**Os02g0181800 (Os02g0181800 protein) in Oryza sativa [A0A0P0VFH4]**

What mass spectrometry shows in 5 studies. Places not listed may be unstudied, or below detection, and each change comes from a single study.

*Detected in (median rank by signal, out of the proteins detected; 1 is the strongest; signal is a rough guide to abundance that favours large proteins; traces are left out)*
seed; rank 1800 of 6000 (1 study)
leaf; rank 2800 of 7700 (4 studies, 2100 to 4500)
shoot; rank 2500 of 4300 (1 study)
shoot (Oryza sativa with Rhizoctonia solani); rank 2700 of 4300 (1 study)